SCO3328 Helix-turn-helix domain-containing protein, Streptomyces coelicolor

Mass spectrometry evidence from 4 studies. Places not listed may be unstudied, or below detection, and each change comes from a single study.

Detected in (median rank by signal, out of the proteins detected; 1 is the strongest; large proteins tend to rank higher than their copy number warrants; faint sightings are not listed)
• cultured cells	rank 530 of 1900 (4 studies, 78 to 1000)

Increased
• 41 h vs 29 h after inoculation (after vs before phosphate depletion) [mycelium of Streptomyces coelicolor M145 from batch fermentations]: quantified only in M145 41 h (n=3)
• 65 h vs 33 h after inoculation (after vs before phosphate depletion) [mycelium of Streptomyces coelicolor M1152 from batch fermentations]: 2-fold (n=3)

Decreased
• strain 2H1I vs wild type [Streptomyces coelicolor colonies grown on SFM agar]: 4.3-fold (n=3)
• strain 9H1A vs wild type [Streptomyces coelicolor colonies grown on SFM agar]: 2.4-fold (n=3)